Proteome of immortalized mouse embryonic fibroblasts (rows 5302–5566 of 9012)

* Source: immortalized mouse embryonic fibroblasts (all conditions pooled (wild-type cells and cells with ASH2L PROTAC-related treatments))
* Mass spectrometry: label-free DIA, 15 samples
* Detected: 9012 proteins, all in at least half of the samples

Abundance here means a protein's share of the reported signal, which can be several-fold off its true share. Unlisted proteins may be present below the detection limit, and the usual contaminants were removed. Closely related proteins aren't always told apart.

* Armcx3, Armadillo repeat-containing X-linked protein 3 [9.6 ppm]
* Shroom3, Protein Shroom3 [9.6 ppm]
* Nbn, Nibrin [9.6 ppm]
* Steap2, Metalloreductase STEAP2 [9.6 ppm]
* Prpf18, Pre-mRNA-splicing factor 18 [9.6 ppm]
* Mrpl48, Large ribosomal subunit protein mL48 [9.6 ppm]
* Calcoco1, Calcium-binding and coiled-coil domain-containing protein 1 [9.6 ppm]
* Usf2, Upstream stimulatory factor 2 [9.6 ppm]
* Ptges3l, Putative protein PTGES3L [9.6 ppm]
* Crat, Carnitine O-acetyltransferase [9.6 ppm]
* Rif1, Telomere-associated protein RIF1 [9.6 ppm]
* Znhit3, Zinc finger HIT domain-containing protein 3 [9.6 ppm]
* Telo2, Telomere length regulation protein TEL2 homolog [9.6 ppm]
* Qpctl, Glutaminyl-peptide cyclotransferase-like protein [9.6 ppm]
* Extl2, Exostosin-like 2 [9.6 ppm]
* Gdpd1, Lysophospholipase D GDPD1 [9.6 ppm]
* Dnajb2, DnaJ homolog subfamily B member 2 [9.6 ppm]
* Q8BGC1, UPF0489 protein C5orf22 homolog [9.6 ppm]
* Bloc1s5, Biogenesis of lysosome-related organelles complex 1 subunit 5 [9.5 ppm]
* Scly, Selenocysteine lyase [9.5 ppm]
* Synj1, Synaptojanin-1 [9.5 ppm]
* Cfap418, Cilia- and flagella-associated protein 418 [9.5 ppm]
* Sema3a, Semaphorin-3A [9.5 ppm]
* Chrac1, Chromatin accessibility complex protein 1 [9.5 ppm]
* Bloc1s2, Biogenesis of lysosome-related organelles complex 1 subunit 2 [9.5 ppm]
* Usp1, Ubiquitin carboxyl-terminal hydrolase 1 [9.5 ppm]
* Bloc1s3, Biogenesis of lysosome-related organelles complex 1 subunit 3 [9.5 ppm]
* Coro7, Coronin-7 [9.5 ppm]
* Lpcat1, Lysophosphatidylcholine acyltransferase 1 [9.5 ppm]
* Flad1, FAD synthase [9.5 ppm]
* Dpy19l4, Probable C-mannosyltransferase DPY19L4 [9.5 ppm]
* Zfyve26, Zinc finger FYVE domain-containing protein 26 [9.5 ppm]
* Zcchc8, Zinc finger CCHC domain-containing protein 8 [9.5 ppm]
* Ttk, Dual specificity protein kinase TTK [9.5 ppm]
* Hacd2, Very-long-chain (3R)-3-hydroxyacyl-CoA dehydratase 2 [9.5 ppm]
* Stx16, Syntaxin-16 [9.5 ppm]
* Pcnx3, Pecanex-like protein 3 [9.5 ppm]
* Retreg2, Reticulophagy regulator 2 [9.5 ppm]
* Btbd9, BTB/POZ domain-containing protein 9 [9.5 ppm]
* Nfat5, Nuclear factor of activated T-cells 5 [9.5 ppm]
* Slc35e1, Solute carrier family 35 member E1 [9.4 ppm]
* Polr3h, DNA-directed RNA polymerase III subunit RPC8 [9.4 ppm]
* Rest, RE1-silencing transcription factor [9.4 ppm]
* Etv6, Transcription factor ETV6 [9.4 ppm]
* Ndfip1, NEDD4 family-interacting protein 1 [9.4 ppm]
* Abitram, Protein Abitram [9.4 ppm]
* Ltbp3, Latent-transforming growth factor beta-binding protein 3 [9.4 ppm]
* Reep4, Receptor expression-enhancing protein 4 [9.4 ppm]
* Arrb2, Beta-arrestin-2 [9.4 ppm]
* Cdc42ep3, Cdc42 effector protein 3 [9.4 ppm]
* Uqcc1, Ubiquinol-cytochrome c reductase complex assembly factor 1 [9.4 ppm]
* Cpsf4, Cleavage and polyadenylation specificity factor subunit 4 [9.4 ppm]
* Rex1bd, Required for excision 1-B domain-containing protein [9.4 ppm]
* Gdap2, Ganglioside-induced differentiation-associated protein 2 [9.4 ppm]
* Daxx, Death domain-associated protein 6 [9.4 ppm]
* Uxs1, UDP-glucuronic acid decarboxylase 1 [9.4 ppm]
* Rsrc1, Serine/Arginine-related protein 53 [9.4 ppm]
* Nrp1, Neuropilin-1 [9.3 ppm]
* Fxn, Frataxin, mitochondrial [9.3 ppm]
* Mtmr14, Phosphatidylinositol-3,5-bisphosphate 3-phosphatase MTMR14 [9.3 ppm]
* Derpc, Decreased expression in renal and prostate cancer protein [9.3 ppm]
* Alkbh5, RNA demethylase ALKBH5 [9.3 ppm]
* Rab28, Ras-related protein Rab-28 [9.3 ppm]
* Slc39a13, Zinc transporter ZIP13 [9.3 ppm]
* Ttc9, Tetratricopeptide repeat protein 9A [9.3 ppm]
* Kctd10, BTB/POZ domain-containing adapter for CUL3-mediated RhoA degradation protein 3 [9.3 ppm]
* Foxk2, Forkhead box protein K2 [9.3 ppm]
* Rab3a, Ras-related protein Rab-3A [9.3 ppm]
* Gk, Glycerol kinase [9.3 ppm]
* Rdh14, Retinol dehydrogenase 14 [9.3 ppm]
* Krit1, Krev interaction trapped protein 1 [9.3 ppm]
* Nectin2, Nectin-2 [9.3 ppm]
* Sdad1, Protein SDA1 homolog [9.3 ppm]
* Zfp36l2, mRNA decay activator protein ZFP36L2 [9.3 ppm]
* Rsf1, Remodeling and spacing factor 1 [9.3 ppm]
* Rptor, Regulatory-associated protein of mTOR [9.2 ppm]
* Nup42, Nucleoporin NUP42 [9.2 ppm]
* Lhfpl6, LHFPL tetraspan subfamily member 6 protein [9.2 ppm]
* Fbxw17, F-box and WD-40 domain protein 17 [9.2 ppm]
* Ankrd50, Ankyrin repeat domain 50 [9.2 ppm]
* Ndel1, Nuclear distribution protein nudE-like 1 [9.2 ppm]
* Arhgap23, Rho GTPase-activating protein 23 [9.2 ppm]
* Nr3c1, Glucocorticoid receptor [9.2 ppm]
* Stk25, Serine/threonine-protein kinase 25 [9.2 ppm]
* Surf2, Surfeit locus protein 2 [9.2 ppm]
* Wdr44, WD repeat-containing protein 44 [9.2 ppm]
* Procr, Endothelial protein C receptor [9.2 ppm]
* Tbc1d10b, TBC1 domain family member 10B [9.2 ppm]
* Brd3, Bromodomain-containing protein 3 [9.2 ppm]
* Tsc1, Hamartin [9.2 ppm]
* Tnfrsf23, Tumor necrosis factor receptor superfamily member 23 [9.2 ppm]
* Ppp2r5b, Serine/threonine-protein phosphatase 2A 56 kDa regulatory subunit beta isoform [9.2 ppm]
* Echdc1, Ethylmalonyl-CoA decarboxylase [9.2 ppm]
* Nsmce2, E3 SUMO-protein ligase NSE2 [9.2 ppm]
* Med29, Mediator of RNA polymerase II transcription subunit 29 [9.2 ppm]
* Pnkd, Probable thioesterase PNKD [9.2 ppm]
* Leprot, Leptin receptor gene-related protein [9.2 ppm]
* Ankrd54, Ankyrin repeat domain-containing protein 54 [9.2 ppm]
* Arhgap31, Rho GTPase-activating protein 31 [9.1 ppm]
* Piezo2, Piezo-type mechanosensitive ion channel component 2 [9.1 ppm]
* Arf2, ADP-ribosylation factor 2 [9.1 ppm]
* Homer3, Homer protein homolog 3 [9.1 ppm]
* Znf451, E3 SUMO-protein ligase ZNF451 [9.1 ppm]
* Med22, Mediator of RNA polymerase II transcription subunit 22 [9.1 ppm]
* Dtna, Dystrobrevin alpha [9.1 ppm]
* Sidt2, SID1 transmembrane family member 2 [9.1 ppm]
* Tfcp2, Alpha-globin transcription factor CP2 [9.1 ppm]
* Stxbp5, Syntaxin-binding protein 5 [9.1 ppm]
* Egln1, Egl nine homolog 1 [9.1 ppm]
* Ctif, CBP80/20-dependent translation initiation factor [9.1 ppm]
* Mcub, Calcium uniporter regulatory subunit MCUb, mitochondrial [9.1 ppm]
* Bap1, Ubiquitin carboxyl-terminal hydrolase BAP1 [9 ppm]
* Gse1, Genetic suppressor element 1 [9 ppm]
* Cand2, Cullin-associated NEDD8-dissociated protein 2 [9 ppm]
* Hdgfl3, Hepatoma-derived growth factor-related protein 3 [9 ppm]
* Fam171a2, Protein FAM171A2 [9 ppm]
* Cmtm7, CKLF-like MARVEL transmembrane domain-containing protein 7 [9 ppm]
* Nol7, U3 small nucleolar RNA-associated protein NOL7 [9 ppm]
* Sirt5, NAD-dependent protein deacylase sirtuin-5, mitochondrial [9 ppm]
* Itga7, Integrin alpha-7 [9 ppm]
* Jmy, Junction-mediating and -regulatory protein [9 ppm]
* Polrmt, DNA-directed RNA polymerase, mitochondrial [9 ppm]
* Chd1, Chromodomain-helicase-DNA-binding protein 1 [9 ppm]
* Med21, Mediator of RNA polymerase II transcription subunit 21 [9 ppm]
* Asb6, Ankyrin repeat and SOCS box protein 6 [9 ppm]
* Chaf1a, Chromatin assembly factor 1 subunit A [9 ppm]
* Prickle2, Prickle-like protein 2 [9 ppm]
* Plaat3, Phospholipase A and acyltransferase 3 [9 ppm]
* Mlkl, Mixed lineage kinase domain-like protein [9 ppm]
* Sipa1l3, Signal-induced proliferation-associated 1-like protein 3 [9 ppm]
* Rbm33, RNA-binding protein 33 [9 ppm]
* Rchy1, RING finger and CHY zinc finger domain-containing protein 1 [9 ppm]
* Znf462, Zinc finger protein 462 [9 ppm]
* Snx33, Sorting nexin-33 [8.9 ppm]
* Ctnnbip1, Beta-catenin-interacting protein 1 [8.9 ppm]
* Tk2, Thymidine kinase 2, mitochondrial [8.9 ppm]
* Kcnj2, Inward rectifier potassium channel 2 [8.9 ppm, found in 13 of 15]
* Hpf1, Histone PARylation factor 1 [8.9 ppm]
* Tmem242, Transmembrane protein 242 [8.9 ppm]
* Hspb8, Heat shock protein beta-8 [8.9 ppm]
* Syvn1, E3 ubiquitin-protein ligase synoviolin [8.9 ppm]
* Lrrc41, Leucine-rich repeat-containing protein 41 [8.9 ppm]
* Itm2c, Integral membrane protein 2C [8.9 ppm]
* Ap4e1, AP-4 complex subunit epsilon-1 [8.9 ppm]
* Lsm14b, Protein LSM14 homolog B [8.9 ppm]
* Wrnip1, ATPase WRNIP1 [8.9 ppm]
* Lmbrd2, G-protein coupled receptor-associated protein LMBRD2 [8.9 ppm]
* Dtd1, D-aminoacyl-tRNA deacylase 1 [8.9 ppm]
* Armcx1, Armadillo repeat-containing X-linked protein 1 [8.9 ppm]
* Trnau1ap, tRNA selenocysteine 1-associated protein 1 [8.9 ppm]
* Rbis, Ribosomal biogenesis factor [8.9 ppm]
* Tmem131, Transmembrane protein 131 [8.9 ppm]
* Cmtm4, CKLF-like MARVEL transmembrane domain-containing protein 4 [8.9 ppm]
* Dlgap5, Disks large-associated protein 5 [8.9 ppm]
* Ubxn6, UBX domain-containing protein 6 [8.9 ppm]
* Maip1, m-AAA protease-interacting protein 1, mitochondrial [8.9 ppm]
* Sec11c, Signal peptidase complex catalytic subunit SEC11C [8.9 ppm]
* Fbn2, Fibrillin-2 [8.8 ppm]
* Tmppe, Transmembrane protein with metallophosphoesterase domain [8.8 ppm]
* Tcf25, Ribosome quality control complex subunit TCF25 [8.8 ppm]
* Slc25a32, Solute carrier family 25 member 32 [8.8 ppm]
* Slc30a5, Proton-coupled zinc antiporter SLC30A5 [8.8 ppm]
* Ivl, Involucrin [8.8 ppm]
* Iqsec2, IQ motif and SEC7 domain-containing protein 2 [8.8 ppm]
* Brf1, Transcription factor IIIB 90 kDa subunit [8.8 ppm]
* Smarcd1, SWI/SNF-related matrix-associated actin-dependent regulator of chromatin subfamily D member 1 [8.8 ppm]
* Amot, Angiomotin [8.8 ppm]
* Plpp3, Phospholipid phosphatase 3 [8.8 ppm]
* Mecp2, Methyl-CpG-binding protein 2 [8.8 ppm]
* Fuca1, Tissue alpha-L-fucosidase [8.8 ppm]
* Tor3a, Torsin-3A [8.8 ppm]
* Adam15, Disintegrin and metalloproteinase domain-containing protein 15 [8.8 ppm]
* Setdb1, Histone-lysine N-methyltransferase SETDB1 [8.8 ppm]
* Fbxl8, F-box/LRR-repeat protein 8 [8.8 ppm]
* Epn2, Epsin-2 [8.8 ppm]
* Lrrc8a, Volume-regulated anion channel subunit LRRC8A [8.8 ppm]
* Meak7, MTOR-associated protein MEAK7 [8.8 ppm]
* Ago3, Protein argonaute-3 [8.8 ppm]
* Bad, Bcl2-associated agonist of cell death [8.7 ppm]
* Pcbp3, Poly(rC)-binding protein 3 [8.7 ppm]
* Med28, Mediator of RNA polymerase II transcription subunit 28 [8.7 ppm]
* Arfrp1, ADP-ribosylation factor-related protein 1 [8.7 ppm]
* Slc35a1, CMP-sialic acid transporter [8.7 ppm]
* Mkrn1, E3 ubiquitin-protein ligase makorin-1 [8.7 ppm]
* Znf598, E3 ubiquitin-protein ligase ZNF598 [8.7 ppm]
* Hoxa10, Homeobox protein Hox-A10 [8.7 ppm]
* Znf830, Zinc finger protein 830 [8.7 ppm]
* Usp34, Ubiquitin carboxyl-terminal hydrolase 34 [8.7 ppm]
* Slc30a4, Probable proton-coupled zinc antiporter SLC30A4 [8.7 ppm]
* Fn3krp, Ketosamine-3-kinase [8.7 ppm]
* Bckdha, 2-oxoisovalerate dehydrogenase subunit alpha, mitochondrial [8.7 ppm]
* Tango6, Transport and Golgi organization protein 6 homolog [8.7 ppm]
* Ggnbp2, Gametogenetin-binding protein 2 [8.7 ppm]
* Loxl3, Lysyl oxidase homolog 3 [8.7 ppm]
* Shprh, E3 ubiquitin-protein ligase SHPRH [8.7 ppm]
* Ints11, Integrator complex subunit 11 [8.6 ppm]
* Tmem254, Transmembrane protein 254 [8.6 ppm]
* Rc3h2, Roquin-2 [8.6 ppm]
* Ctdspl2, CTD small phosphatase-like protein 2 [8.6 ppm]
* Cabin1, Calcineurin-binding protein cabin-1 [8.6 ppm]
* Wdr41, WD repeat-containing protein 41 [8.6 ppm]
* Ankrd52, Serine/threonine-protein phosphatase 6 regulatory ankyrin repeat subunit C [8.6 ppm]
* Ncbp2as2, Ncbp2 antisense 2 (head to head) [8.6 ppm]
* Bcas3, BCAS3 microtubule associated cell migration factor [8.6 ppm]
* Mau2, MAU2 chromatid cohesion factor homolog [8.6 ppm]
* Mocs1, Molybdenum cofactor biosynthesis protein 1 [8.6 ppm]
* Hdac3, Histone deacetylase 3 [8.6 ppm]
* Numb, Protein numb homolog [8.5 ppm]
* Arhgap10, Rho GTPase-activating protein 10 [8.5 ppm]
* Rps6kb1, Ribosomal protein S6 kinase beta-1 [8.5 ppm]
* Akt2, RAC-beta serine/threonine-protein kinase [8.5 ppm]
* Stk11, Serine/threonine-protein kinase STK11 [8.5 ppm]
* Trip4, Activating signal cointegrator 1 [8.5 ppm]
* Usp20, Ubiquitin carboxyl-terminal hydrolase 20 [8.5 ppm]
* Bltp3a, Bridge-like lipid transfer protein family member 3A [8.5 ppm]
* Ppbp, Chemokine subfamily B Cys-X-Cys [8.5 ppm]
* Pias2, E3 SUMO-protein ligase PIAS2 [8.5 ppm]
* Chpf2, Hexosyltransferase [8.5 ppm]
* Incenp, Inner centromere protein [8.5 ppm]
* Hexim1, Protein HEXIM1 [8.5 ppm]
* Arhgef10, Rho guanine nucleotide exchange factor 10 [8.5 ppm]
* Gtf3c3, General transcription factor IIIC, polypeptide 3 [8.5 ppm]
* Adar, Double-stranded RNA-specific adenosine deaminase [8.5 ppm]
* Marveld1, MARVEL domain-containing protein 1 [8.5 ppm]
* Cdkn2c, Cyclin-dependent kinase 4 inhibitor C [8.5 ppm]
* Wdr7, WD repeat-containing protein 7 [8.5 ppm]
* Peds1, Plasmanylethanolamine desaturase 1 [8.4 ppm]
* Timmdc1, Complex I assembly factor TIMMDC1, mitochondrial [8.4 ppm]
* Ankh, Mineralization regulator ANKH [8.4 ppm]
* Ogn, Mimecan [8.4 ppm]
* Loxl1, Lysyl oxidase homolog 1 [8.4 ppm]
* Ccdc12, Coiled-coil domain-containing protein 12 [8.4 ppm]
* Idua, Alpha-L-iduronidase [8.4 ppm]
* Klhl42, Kelch-like protein 42 [8.4 ppm]
* Tmem161a, Transmembrane protein 161A [8.4 ppm]
* Relb, Transcription factor RelB [8.4 ppm]
* Ift20, Intraflagellar transport protein 20 homolog [8.4 ppm]
* Pet117, Protein PET117 homolog, mitochondrial [8.3 ppm]
* Nt5c3a, Cytosolic 5'-nucleotidase 3A [8.3 ppm]
* Garre1, Granule associated Rac and RHOG effector 1 [8.3 ppm]
* Znf281, Zinc finger protein 281 [8.3 ppm]
* Cant1, Soluble calcium-activated nucleotidase 1 [8.3 ppm]
* Tprn, Taperin [8.3 ppm]
* Plekha3, Pleckstrin homology domain-containing family A member 3 [8.3 ppm]
* Cdk14, Cyclin-dependent kinase 14 [8.3 ppm]
* D17h6s53e, Uncharacterized protein C6orf47 homolog [8.3 ppm]
* Tgoln1, Trans-Golgi network integral membrane protein 1 [8.3 ppm]
* Pip5k1c, Phosphatidylinositol 4-phosphate 5-kinase type-1 gamma [8.3 ppm]
* Med23, Mediator of RNA polymerase II transcription subunit 23 [8.3 ppm]
* Cthrc1, Collagen triple helix repeat-containing protein 1 [8.3 ppm]
* Ccdc51, Mitochondrial potassium channel [8.3 ppm]
* Slc9a6, Sodium/hydrogen exchanger 6 [8.3 ppm]
* Ecd, Protein ecdysoneless homolog [8.3 ppm]
* Crybg3, Beta/gamma crystallin domain-containing protein 3 [8.3 ppm]
* Sgtb, Small glutamine-rich tetratricopeptide repeat-containing protein beta [8.3 ppm]
* Lpin3, Phosphatidate phosphatase LPIN3 [8.3 ppm]
* Adipor1, Adiponectin receptor protein 1 [8.3 ppm]
* Stat5b, Signal transducer and activator of transcription 5B [8.3 ppm]
* Pias1, E3 SUMO-protein ligase PIAS1 [8.3 ppm]
* Klhl12, Kelch-like protein 12 [8.2 ppm, found in 12 of 15]
* Ift74, Intraflagellar transport protein 74 homolog [8.2 ppm]
* B4galt1, Beta-1,4-galactosyltransferase 1 [8.2 ppm]
* Brap, BRCA1-associated protein [8.2 ppm]
* Rrad, GTP-binding protein RAD [8.2 ppm]
* Qser1, Glutamine and serine-rich protein 1 [8.2 ppm]